## GF14B (14-3-3-like protein B) in Glycine max [A0A0R0K6A7]

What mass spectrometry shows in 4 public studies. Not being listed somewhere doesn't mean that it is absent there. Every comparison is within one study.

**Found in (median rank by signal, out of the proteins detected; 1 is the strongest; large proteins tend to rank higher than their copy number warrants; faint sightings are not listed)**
- seed | rank 900 of 3500 (1 study)
- leaf (Glycine max with Tetranychus urticae) | rank 500 of 840 (1 study)
- alternative protein food | rank 1300 of 4300 (1 study)
- leaf | rank 1200 of 1800 (1 study)